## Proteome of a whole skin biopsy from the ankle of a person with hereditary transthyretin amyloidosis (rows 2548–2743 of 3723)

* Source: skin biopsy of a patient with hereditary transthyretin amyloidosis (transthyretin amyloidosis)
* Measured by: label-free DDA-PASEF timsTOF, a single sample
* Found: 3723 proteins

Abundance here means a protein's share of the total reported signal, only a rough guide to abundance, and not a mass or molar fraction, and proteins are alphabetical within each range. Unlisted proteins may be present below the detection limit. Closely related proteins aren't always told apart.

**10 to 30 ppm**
AAMDC (Mth938 domain-containing protein); ABCA8 (ABC-type organic anion transporter ABCA8); ABCD3 (ATP-binding cassette sub-family D member 3); ABLIM2 (Actin-binding LIM protein 2); ACAD8 (Isobutyryl-CoA dehydrogenase, mitochondrial); ACOT7 (Cytosolic acyl coenzyme A thioester hydrolase); ADGRE5 (Adhesion G protein-coupled receptor E5); AIF1 (Allograft inflammatory factor 1); AKT1 (RAC-alpha serine/threonine-protein kinase); ALDH18A1 (Delta-1-pyrroline-5-carboxylate synthase); AMPD2 (AMP deaminase 2); ANKHD1 (Ankyrin repeat and KH domain-containing protein 1); ANKRD13A (Ankyrin repeat domain-containing protein 13A); ANKRD35 (Ankyrin repeat domain-containing protein 35); ARFGAP2 (ADP-ribosylation factor GTPase-activating protein 2); ARHGEF12 (Rho guanine nucleotide exchange factor 12); ARL8A (ADP-ribosylation factor-like protein 8A); ASH2L (Set1/Ash2 histone methyltransferase complex subunit ASH2); ATAD3A (ATPase family AAA domain-containing protein 3A); ATG4B (Cysteine protease ATG4B); ATP2B1 (Plasma membrane calcium-transporting ATPase 1); ATP5MF (ATP synthase F(0) complex subunit f, mitochondrial); ATP6V1D (V-type proton ATPase subunit D); BABAM1 (BRISC and BRCA1-A complex member 1).
BARGIN (Bargin); BCAS2 (Pre-mRNA-splicing factor SPF27); C1QTNF5 (Complement C1q tumor necrosis factor-related protein 5); CAB39L (Calcium-binding protein 39-like); CAP2 (Adenylyl cyclase-associated protein 2); CARMIL1 (F-actin-uncapping protein LRRC16A); CHMP6 (Charged multivesicular body protein 6); CLTA (Clathrin light chain A); CLUH (Clustered mitochondria protein homolog); CNPY4 (Protein canopy homolog 4); COL28A1 (Collagen alpha-1(XXVIII) chain); COMMD10 (COMM domain-containing protein 10); COMMD4 (COMM domain-containing protein 4); COPS7A (COP9 signalosome complex subunit 7a); COQ8A (Atypical kinase COQ8A, mitochondrial); COQ9 (Ubiquinone biosynthesis protein COQ9, mitochondrial); CRTAP (Cartilage-associated protein); CTPS1 (CTP synthase 1); CYB5B (Cytochrome b5 type B); DCTD (Deoxycytidylate deaminase); DDB2 (DNA damage-binding protein 2); DNAJB2 (DnaJ homolog subfamily B member 2); DYNLT3 (Dynein light chain Tctex-type 3); EFNB1 (Ephrin-B1).
EIF2D (Eukaryotic translation initiation factor 2D); ELMO1 (Engulfment and cell motility protein 1); EXOSC7 (Exosome complex component RRP42); F5H5P2 (2-oxoisovalerate dehydrogenase subunit alpha); FAHD2A (Oxaloacetate tautomerase FAHD2A, mitochondrial); FCGR2B (Low affinity immunoglobulin gamma Fc region receptor II-b); FERMT3 (Fermitin family homolog 3); FKBP2 (Peptidyl-prolyl cis-trans isomerase FKBP2); FKBP7 (Peptidyl-prolyl cis-trans isomerase FKBP7); FKBP8 (Peptidyl-prolyl cis-trans isomerase FKBP8); FLAD1 (FAD synthase); FNTB (Protein farnesyltransferase subunit beta); GCSH (Glycine cleavage system H protein, mitochondrial); GIT1 (ARF GTPase-activating protein GIT1); GLS (Glutaminase kidney isoform, mitochondrial); GNS (N-acetylglucosamine-6-sulfatase); HAT1 (Histone acetyltransferase type B catalytic subunit); HDHD5 (Haloacid dehalogenase-like hydrolase domain-containing 5); HGS (Hepatocyte growth factor-regulated tyrosine kinase substrate); HMCN1 (Hemicentin-1); HNRNPLL (Heterogeneous nuclear ribonucleoprotein L-like); HOOK3 (Protein Hook homolog 3); HS1BP3 (HCLS1-binding protein 3); HSPBP1 (Hsp70-binding protein 1).
HTT (Huntingtin); IDH3B (Isocitrate dehydrogenase [NAD] subunit beta, mitochondrial); IGHV2-5 (Immunoglobulin heavy variable 2-5); KIAA2013 (Uncharacterized protein KIAA2013); KPNA1 (Importin subunit alpha-5); KRT18 (Keratin, type I cytoskeletal 18); KRT37 (Keratin, type I cuticular Ha7); LMF2 (Lipase maturation factor 2); LNPK (Endoplasmic reticulum junction formation protein lunapark); LPCAT2 (Lysophosphatidylcholine acyltransferase 2); LRRC40 (Leucine-rich repeat-containing protein 40); LRRFIP1 (Leucine-rich repeat flightless-interacting protein 1); LSM1 (U6 snRNA-associated Sm-like protein LSm1); LSM3 (U6 snRNA-associated Sm-like protein LSm3); LSM7 (U6 snRNA-associated Sm-like protein LSm7); LYVE1 (Lymphatic vessel endothelial hyaluronic acid receptor 1); MACROD1 (ADP-ribose glycohydrolase MACROD1); MICOS13 (MICOS complex subunit MIC13); MINK1 (Misshapen-like kinase 1); MMP14 (Matrix metalloproteinase-14); MOXD1 (DBH-like monooxygenase protein 1); MPP7 (MAGUK p55 subfamily member 7); MRGPRF (Mas-related G-protein coupled receptor member F); MSH6 (DNA mismatch repair protein Msh6).
MTARC1 (Mitochondrial amidoxime-reducing component 1); MTM1 (Myotubularin); MVB12A (Multivesicular body subunit 12A); NAA15 (N-alpha-acetyltransferase 15, NatA auxiliary subunit); NADK2 (NAD kinase 2, mitochondrial); NCBP1 (Nuclear cap-binding protein subunit 1); NDUFA4 (Cytochrome c oxidase subunit NDUFA4); NDUFS7 (NADH dehydrogenase [ubiquinone] iron-sulfur protein 7, mitochondrial); NEK9 (Serine/threonine-protein kinase Nek9); NME3 (Nucleoside diphosphate kinase 3); NMT1 (Glycylpeptide N-tetradecanoyltransferase 1); NPEPL1 (Probable aminopeptidase NPEPL1); NR3C1 (Glucocorticoid receptor); NUCKS1 (Nuclear ubiquitous casein and cyclin-dependent kinase substrate 1); NXF1 (Nuclear RNA export factor 1); OS9 (Protein OS-9); PAPLN (Papilin); PAWR (PRKC apoptosis WT1 regulator protein); PCM1 (Pericentriolar material 1 protein); PELP1 (Proline-, glutamic acid- and leucine-rich protein 1); PFDN1 (Prefoldin subunit 1); PHYHD1 (Phytanoyl-CoA dioxygenase domain-containing protein 1); PI4KA (Phosphatidylinositol 4-kinase alpha); PIP4K2C (Phosphatidylinositol 5-phosphate 4-kinase type-2 gamma).
PIR (Pirin); PLRG1 (Pleiotropic regulator 1); PLTP (Phospholipid transfer protein); PNN (Pinin); POLR1C (DNA-directed RNA polymerases I and III subunit RPAC1); PPP1R14C (Protein phosphatase 1 regulatory subunit 14C); PPP1R8 (Nuclear inhibitor of protein phosphatase 1); PREB (Guanine nucleotide-exchange factor SEC12); PRKAG1 (5'-AMP-activated protein kinase subunit gamma-1); PRPF4 (U4/U6 small nuclear ribonucleoprotein Prp4); PRPSAP2 (Phosphoribosyl pyrophosphate synthase-associated protein 2); PTER (N-acetyltaurine hydrolase); PTK6 (Protein-tyrosine kinase 6); PTK7 (Inactive tyrosine-protein kinase 7); PYGM (Glycogen phosphorylase, muscle form); RAB27B (Ras-related protein Rab-27B); RAB34 (Ras-related protein Rab-34); RAB43 (Ras-related protein Rab-43); RABL6 (Rab-like protein 6); RAC2 (Ras-related C3 botulinum toxin substrate 2); RALB (Ras-related protein Ral-B); RBBP7 (Histone-binding protein RBBP7); RBM12 (RNA-binding protein 12); RBM25 (RNA-binding protein 25).
RBM8A (RNA-binding protein 8A); RELCH (RAB11-binding protein RELCH); REXO2 (Oligoribonuclease, mitochondrial); RIGI (Antiviral innate immune response receptor RIG-I); RNMT (mRNA cap guanine-N(7) methyltransferase); RNPS1 (RNA-binding protein with serine-rich domain 1); RTN1 (Reticulon-1); RWDD1 (RWD domain-containing protein 1); SAA2-SAA4 (SAA2-SAA4 readthrough); SACM1L (Phosphatidylinositol-3-phosphatase SAC1); SAP18 (Histone deacetylase complex subunit SAP18); SART1 (U4/U6.U5 tri-snRNP-associated protein 1); SBSPON (Somatomedin-B and thrombospondin type-1 domain-containing protein); SCAMP3 (Secretory carrier-associated membrane protein 3); SF3B5 (Splicing factor 3B subunit 5); SFXN1 (Sideroflexin-1); SLC35A4 (SLC35A4 upstream open reading frame protein); SLC3A2 (Amino acid transporter heavy chain SLC3A2); SMPD4 (Sphingomyelin phosphodiesterase 4); SMS (Spermine synthase); SNF8 (Vacuolar-sorting protein SNF8); SNRPE (Small nuclear ribonucleoprotein E); SNX18 (Sorting nexin-18); SNX4 (Sorting nexin-4).
SON (Protein SON); SPCS3 (Signal peptidase complex subunit 3); SRSF2 (Serine/arginine-rich splicing factor 2); STAG2 (Cohesin subunit SA-2); STT3B (Dolichyl-diphosphooligosaccharide--protein glycosyltransferase subunit STT3B); STXBP1 (Syntaxin-binding protein 1); TBC1D4 (TBC1 domain family member 4); TBK1 (Serine/threonine-protein kinase TBK1); TFAP2A (Transcription factor AP-2-alpha); TMED3 (Transmembrane emp24 domain-containing protein 3); TMEM205 (Transmembrane protein 205); TNS3 (Tensin-3); TP53BP1 (TP53-binding protein 1); TPMT (Thiopurine S-methyltransferase); TPRKB (EKC/KEOPS complex subunit TPRKB); TRAPPC3 (Trafficking protein particle complex subunit 3); TTC1 (Tetratricopeptide repeat protein 1); UBLCP1 (Ubiquitin-like domain-containing CTD phosphatase 1); UBQLN2 (Ubiquilin-2); URM1 (Ubiquitin-related modifier 1); VPS18 (Vacuolar protein sorting-associated protein 18 homolog); VPS26C (Vacuolar protein sorting-associated protein 26C); VPS45 (Vacuolar protein sorting-associated protein 45); VPS4A (Vacuolar protein sorting-associated protein 4A).
WDR5 (WD repeat-containing protein 5); ZC3HAV1L (Zinc finger CCCH-type antiviral protein 1-like); ZNF207 (BUB3-interacting and GLEBS motif-containing protein ZNF207); ZW10 (Centromere/kinetochore protein zw10 homolog).